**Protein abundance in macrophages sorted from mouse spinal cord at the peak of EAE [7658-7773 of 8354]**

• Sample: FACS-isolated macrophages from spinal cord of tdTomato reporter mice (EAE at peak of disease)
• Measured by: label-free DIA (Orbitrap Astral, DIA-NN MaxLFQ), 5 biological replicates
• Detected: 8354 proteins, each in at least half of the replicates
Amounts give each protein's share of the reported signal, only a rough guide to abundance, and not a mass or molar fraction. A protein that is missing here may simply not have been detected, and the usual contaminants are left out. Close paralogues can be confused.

{"Symbol": "Togaram1", "Name": "TOG array regulator of axonemal microtubules protein 1", "Amount (ppm)": 0.29, "Seen in": "5/5"}
{"Symbol": "Zfp646", "Name": "Zinc finger protein 646", "Amount (ppm)": 0.29, "Seen in": "4/5"}
{"Symbol": "Rhoh", "Name": "Rho-related GTP-binding protein RhoH", "Amount (ppm)": 0.29, "Seen in": "4/5"}
{"Symbol": "Gcnt1", "Name": "Beta-1,3-galactosyl-O-glycosyl-glycoprotein beta-1,6-N-acetylglucosaminyltransferase", "Amount (ppm)": 0.29, "Seen in": "5/5"}
{"Symbol": "Eng", "Name": "Endoglin", "Amount (ppm)": 0.29, "Seen in": "5/5"}
{"Symbol": "Ttc19", "Name": "Tetratricopeptide repeat protein 19, mitochondrial", "Amount (ppm)": 0.28, "Seen in": "3/5"}
{"Symbol": "Lck", "Name": "Proto-oncogene tyrosine-protein kinase LCK", "Amount (ppm)": 0.28, "Seen in": "5/5"}
{"Symbol": "Cmtr2", "Name": "Cap-specific mRNA (nucleoside-2'-O-)-methyltransferase 2", "Amount (ppm)": 0.28, "Seen in": "4/5"}
{"Symbol": "Jun", "Name": "Transcription factor Jun", "Amount (ppm)": 0.28, "Seen in": "5/5"}
{"Symbol": "Ube3d", "Name": "E3 ubiquitin-protein ligase E3D", "Amount (ppm)": 0.28, "Seen in": "4/5"}
{"Symbol": "Kics2", "Name": "KICSTOR subunit 2", "Amount (ppm)": 0.28, "Seen in": "3/5"}
{"Symbol": "Hmces", "Name": "Abasic site processing protein HMCES", "Amount (ppm)": 0.28, "Seen in": "4/5"}
{"Symbol": "Abhd3", "Name": "Phospholipase ABHD3", "Amount (ppm)": 0.28, "Seen in": "3/5"}
{"Symbol": "Ptger2", "Name": "Prostaglandin E2 receptor EP2 subtype", "Amount (ppm)": 0.28, "Seen in": "3/5"}
{"Symbol": "Edrf1", "Name": "Erythroid differentiation-related factor 1", "Amount (ppm)": 0.28, "Seen in": "4/5"}
{"Symbol": "Ftsj1", "Name": "tRNA (cytidine(32)/guanosine(34)-2'-O)-methyltransferase", "Amount (ppm)": 0.28, "Seen in": "4/5"}
{"Symbol": "Srebf2", "Name": "Sterol regulatory element-binding protein 2", "Amount (ppm)": 0.28, "Seen in": "5/5"}
{"Symbol": "Klhl3", "Name": "Kelch-like protein 3", "Amount (ppm)": 0.28, "Seen in": "3/5"}
{"Symbol": "Cdca7l", "Name": "Cell division cycle-associated 7-like protein", "Amount (ppm)": 0.28, "Seen in": "3/5"}
{"Symbol": "Fkbp1b", "Name": "Peptidyl-prolyl cis-trans isomerase FKBP1B", "Amount (ppm)": 0.28, "Seen in": "4/5"}
{"Symbol": "Zc2hc1a", "Name": "Zinc finger C2HC domain-containing protein 1A", "Amount (ppm)": 0.28, "Seen in": "5/5"}
{"Symbol": "Ift27", "Name": "Intraflagellar transport protein 27 homolog", "Amount (ppm)": 0.28, "Seen in": "3/5"}
{"Symbol": "Fam118a", "Name": "Protein FAM118A", "Amount (ppm)": 0.28, "Seen in": "5/5"}
{"Symbol": "Cep44", "Name": "Centrosomal protein of 44 kDa", "Amount (ppm)": 0.28, "Seen in": "5/5"}
{"Symbol": "Yeats2", "Name": "YEATS domain-containing protein 2", "Amount (ppm)": 0.27, "Seen in": "5/5"}
{"Symbol": "Ssbp3", "Name": "Single-stranded DNA-binding protein 3", "Amount (ppm)": 0.27, "Seen in": "3/5"}
{"Symbol": "Paqr4", "Name": "Progestin and adipoQ receptor family member 4", "Amount (ppm)": 0.27, "Seen in": "5/5"}
{"Symbol": "Ctnnd2", "Name": "Catenin delta-2", "Amount (ppm)": 0.27, "Seen in": "5/5"}
{"Symbol": "Fam83f", "Name": "Protein FAM83F", "Amount (ppm)": 0.27, "Seen in": "4/5"}
{"Symbol": "Prkab2", "Name": "5'-AMP-activated protein kinase subunit beta-2", "Amount (ppm)": 0.27, "Seen in": "4/5"}
{"Symbol": "Rundc1", "Name": "RUN domain-containing protein 1", "Amount (ppm)": 0.27, "Seen in": "5/5"}
{"Symbol": "Ccnd2", "Name": "G1/S-specific cyclin-D2", "Amount (ppm)": 0.27, "Seen in": "4/5"}
{"Symbol": "Dtwd1", "Name": "tRNA-uridine aminocarboxypropyltransferase 1", "Amount (ppm)": 0.27, "Seen in": "4/5"}
{"Symbol": "Msl3", "Name": "MSL complex subunit 3", "Amount (ppm)": 0.27, "Seen in": "5/5"}
{"Symbol": "Chd6", "Name": "Chromodomain-helicase-DNA-binding protein 6", "Amount (ppm)": 0.27, "Seen in": "4/5"}
{"Symbol": "Ehd3", "Name": "EH domain-containing protein 3", "Amount (ppm)": 0.27, "Seen in": "5/5"}
{"Symbol": "Tnrc18", "Name": "Trinucleotide repeat-containing gene 18 protein", "Amount (ppm)": 0.27, "Seen in": "5/5"}
{"Symbol": "Mrpl32", "Name": "Large ribosomal subunit protein bL32m", "Amount (ppm)": 0.27, "Seen in": "3/5"}
{"Symbol": "Arl4c", "Name": "ADP-ribosylation factor-like protein 4C", "Amount (ppm)": 0.27, "Seen in": "5/5"}
{"Symbol": "Triap1", "Name": "TP53-regulated inhibitor of apoptosis 1", "Amount (ppm)": 0.27, "Seen in": "4/5"}
{"Symbol": "Habp4", "Name": "Intracellular hyaluronan-binding protein 4", "Amount (ppm)": 0.27, "Seen in": "4/5"}
{"Symbol": "Phka1", "Name": "Phosphorylase b kinase regulatory subunit alpha, skeletal muscle isoform", "Amount (ppm)": 0.26, "Seen in": "5/5"}
{"Symbol": "Spon1", "Name": "Spondin-1", "Amount (ppm)": 0.26, "Seen in": "4/5"}
{"Symbol": "Tasor2", "Name": "Protein TASOR 2", "Amount (ppm)": 0.26, "Seen in": "5/5"}
{"Symbol": "Nudt6", "Name": "Nucleoside diphosphate-linked moiety X motif 6", "Amount (ppm)": 0.26, "Seen in": "5/5"}
{"Symbol": "Cep68", "Name": "Centrosomal protein of 68 kDa", "Amount (ppm)": 0.26, "Seen in": "4/5"}
{"Symbol": "Atxn1l", "Name": "Ataxin-1-like", "Amount (ppm)": 0.26, "Seen in": "5/5"}
{"Symbol": "Dcp1b", "Name": "mRNA-decapping enzyme 1B", "Amount (ppm)": 0.26, "Seen in": "4/5"}
{"Symbol": "Srgap3", "Name": "SLIT-ROBO Rho GTPase-activating protein 3", "Amount (ppm)": 0.26, "Seen in": "5/5"}
{"Symbol": "Rnf6", "Name": "E3 ubiquitin-protein ligase RNF6", "Amount (ppm)": 0.26, "Seen in": "5/5"}
{"Symbol": "Klrb1b", "Name": "Killer cell lectin-like receptor subfamily B member 1B allele B", "Amount (ppm)": 0.26, "Seen in": "4/5"}
{"Symbol": "Xpa", "Name": "DNA repair protein complementing XP-A cells homolog", "Amount (ppm)": 0.26, "Seen in": "5/5"}
{"Symbol": "Ttyh2", "Name": "Protein tweety homolog 2", "Amount (ppm)": 0.26, "Seen in": "4/5"}
{"Symbol": "Zcchc7", "Name": "Zinc finger CCHC domain-containing protein 7", "Amount (ppm)": 0.26, "Seen in": "4/5"}
{"Symbol": "Ccdc167", "Name": "Coiled-coil domain-containing protein 167", "Amount (ppm)": 0.26, "Seen in": "4/5"}
{"Symbol": "Nol4l", "Name": "Nucleolar protein 4-like", "Amount (ppm)": 0.26, "Seen in": "3/5"}
{"Symbol": "Dsn1", "Name": "Kinetochore-associated protein DSN1 homolog", "Amount (ppm)": 0.26, "Seen in": "5/5"}
{"Symbol": "Fhip2b", "Name": "FHF complex subunit HOOK-interacting protein 2B", "Amount (ppm)": 0.26, "Seen in": "5/5"}
{"Symbol": "Pex2", "Name": "Peroxisome biogenesis factor 2", "Amount (ppm)": 0.26, "Seen in": "4/5"}
{"Symbol": "Abcc10", "Name": "ATP-binding cassette sub-family C member 10", "Amount (ppm)": 0.26, "Seen in": "4/5"}
{"Symbol": "Atf6b", "Name": "Cyclic AMP-dependent transcription factor ATF-6 beta", "Amount (ppm)": 0.26, "Seen in": "5/5"}
{"Symbol": "Tmem63b", "Name": "Mechanosensitive cation channel TMEM63B", "Amount (ppm)": 0.25, "Seen in": "5/5"}
{"Symbol": "Uty", "Name": "Histone demethylase UTY", "Amount (ppm)": 0.25, "Seen in": "4/5"}
{"Symbol": "Selenom", "Name": "Selenoprotein M", "Amount (ppm)": 0.25, "Seen in": "5/5"}
{"Symbol": "Apod", "Name": "Apolipoprotein D", "Amount (ppm)": 0.25, "Seen in": "5/5"}
{"Symbol": "COA4", "Name": "Cytochrome c oxidase assembly factor 4 homolog, mitochondrial", "Amount (ppm)": 0.25, "Seen in": "4/5"}
{"Symbol": "Syn3", "Name": "Synapsin-3", "Amount (ppm)": 0.25, "Seen in": "4/5"}
{"Symbol": "Cnnm2", "Name": "Metal transporter CNNM2", "Amount (ppm)": 0.25, "Seen in": "4/5"}
{"Symbol": "Fitm2", "Name": "Acyl-coenzyme A diphosphatase FITM2", "Amount (ppm)": 0.25, "Seen in": "5/5"}
{"Symbol": "Il17ra", "Name": "Interleukin-17 receptor A", "Amount (ppm)": 0.25, "Seen in": "5/5"}
{"Symbol": "Spp1", "Name": "Osteopontin", "Amount (ppm)": 0.25, "Seen in": "3/5"}
{"Symbol": "Cpm", "Name": "Carboxypeptidase M", "Amount (ppm)": 0.25, "Seen in": "3/5"}
{"Symbol": "Ptprs", "Name": "Receptor-type tyrosine-protein phosphatase S", "Amount (ppm)": 0.25, "Seen in": "5/5"}
{"Symbol": "Mfsd14a", "Name": "Hippocampus abundant transcript 1 protein", "Amount (ppm)": 0.25, "Seen in": "4/5"}
{"Symbol": "Gzf1", "Name": "GDNF-inducible zinc finger protein 1", "Amount (ppm)": 0.25, "Seen in": "4/5"}
{"Symbol": "Rnd3", "Name": "Rho-related GTP-binding protein RhoE", "Amount (ppm)": 0.25, "Seen in": "4/5"}
{"Symbol": "Sav1", "Name": "Protein salvador homolog 1", "Amount (ppm)": 0.25, "Seen in": "5/5"}
{"Symbol": "Fastkd1", "Name": "FAST kinase domain-containing protein 1, mitochondrial", "Amount (ppm)": 0.25, "Seen in": "5/5"}
{"Symbol": "Etfrf1", "Name": "Electron transfer flavoprotein regulatory factor 1", "Amount (ppm)": 0.25, "Seen in": "3/5"}
{"Symbol": "Ipmk", "Name": "Inositol polyphosphate multikinase", "Amount (ppm)": 0.25, "Seen in": "4/5"}
{"Symbol": "D2hgdh", "Name": "D-2-hydroxyglutarate dehydrogenase, mitochondrial", "Amount (ppm)": 0.25, "Seen in": "5/5"}
{"Symbol": "Mmgt2", "Name": "Membrane magnesium transporter 2", "Amount (ppm)": 0.25, "Seen in": "4/5"}
{"Symbol": "Traf3ip2", "Name": "E3 ubiquitin ligase TRAF3IP2", "Amount (ppm)": 0.25, "Seen in": "3/5"}
{"Symbol": "Hbp1", "Name": "HMG box-containing protein 1", "Amount (ppm)": 0.25, "Seen in": "5/5"}
{"Symbol": "Mapkbp1", "Name": "Mitogen-activated protein kinase-binding protein 1", "Amount (ppm)": 0.25, "Seen in": "4/5"}
{"Symbol": "Fbxw7", "Name": "F-box/WD repeat-containing protein 7", "Amount (ppm)": 0.25, "Seen in": "3/5"}
{"Symbol": "Laptm5", "Name": "Lysosomal-associated transmembrane protein 5", "Amount (ppm)": 0.25, "Seen in": "4/5"}
{"Symbol": "Gpatch2", "Name": "G patch domain-containing protein 2", "Amount (ppm)": 0.24, "Seen in": "4/5"}
{"Symbol": "Dnajc6", "Name": "Auxilin", "Amount (ppm)": 0.24, "Seen in": "5/5"}
{"Symbol": "Tusc1", "Name": "Tumor suppressor candidate gene 1 protein homolog", "Amount (ppm)": 0.24, "Seen in": "5/5"}
{"Symbol": "Ofd1", "Name": "Centriole and centriolar satellite protein OFD1", "Amount (ppm)": 0.24, "Seen in": "5/5"}
{"Symbol": "Unk", "Name": "RING finger protein unkempt homolog", "Amount (ppm)": 0.24, "Seen in": "5/5"}
{"Symbol": "Mettl25", "Name": "Probable methyltransferase-like protein 25", "Amount (ppm)": 0.24, "Seen in": "4/5"}
{"Symbol": "Atf2", "Name": "Cyclic AMP-dependent transcription factor ATF-2", "Amount (ppm)": 0.24, "Seen in": "4/5"}
{"Symbol": "Tmem94", "Name": "Transmembrane protein 94", "Amount (ppm)": 0.24, "Seen in": "5/5"}
{"Symbol": "Enox2", "Name": "Ecto-NOX disulfide-thiol exchanger 2", "Amount (ppm)": 0.24, "Seen in": "4/5"}
{"Symbol": "Zfat", "Name": "Zinc finger protein ZFAT", "Amount (ppm)": 0.24, "Seen in": "5/5"}
{"Symbol": "Q9CRC3", "Name": "UPF0235 protein C15orf40 homolog", "Amount (ppm)": 0.24, "Seen in": "5/5"}
{"Symbol": "Mtif3", "Name": "Translation initiation factor IF-3, mitochondrial", "Amount (ppm)": 0.24, "Seen in": "5/5"}
{"Symbol": "Asb3", "Name": "Ankyrin repeat and SOCS box protein 3", "Amount (ppm)": 0.24, "Seen in": "4/5"}
{"Symbol": "Fam193b", "Name": "Protein FAM193B", "Amount (ppm)": 0.24, "Seen in": "5/5"}
{"Symbol": "Gab3", "Name": "GRB2-associated-binding protein 3", "Amount (ppm)": 0.24, "Seen in": "3/5"}
{"Symbol": "Gpx3", "Name": "Glutathione peroxidase 3", "Amount (ppm)": 0.23, "Seen in": "5/5"}
{"Symbol": "Col4a2", "Name": "Collagen alpha-2(IV) chain", "Amount (ppm)": 0.23, "Seen in": "3/5"}
{"Symbol": "Dnajb9", "Name": "DnaJ homolog subfamily B member 9", "Amount (ppm)": 0.23, "Seen in": "4/5"}
{"Symbol": "Fads2", "Name": "Acyl-CoA 6-desaturase", "Amount (ppm)": 0.23, "Seen in": "5/5"}
{"Symbol": "Surf2", "Name": "Surfeit locus protein 2", "Amount (ppm)": 0.23, "Seen in": "4/5"}
{"Symbol": "Cd2", "Name": "T-cell surface antigen CD2", "Amount (ppm)": 0.23, "Seen in": "5/5"}
{"Symbol": "Abhd2", "Name": "Monoacylglycerol lipase ABHD2", "Amount (ppm)": 0.23, "Seen in": "5/5"}
{"Symbol": "Enc1", "Name": "Ectoderm-neural cortex protein 1", "Amount (ppm)": 0.23, "Seen in": "4/5"}
{"Symbol": "Socs2", "Name": "Suppressor of cytokine signaling 2", "Amount (ppm)": 0.23, "Seen in": "5/5"}
{"Symbol": "Tbc1d31", "Name": "TBC1 domain family member 31", "Amount (ppm)": 0.23, "Seen in": "5/5"}
{"Symbol": "Grk5", "Name": "G protein-coupled receptor kinase 5", "Amount (ppm)": 0.23, "Seen in": "5/5"}
{"Symbol": "Tulp3", "Name": "Tubby-related protein 3", "Amount (ppm)": 0.23, "Seen in": "5/5"}
{"Symbol": "Lrrc45", "Name": "Leucine-rich repeat-containing protein 45", "Amount (ppm)": 0.23, "Seen in": "3/5"}
{"Symbol": "Egfr", "Name": "Epidermal growth factor receptor", "Amount (ppm)": 0.23, "Seen in": "4/5"}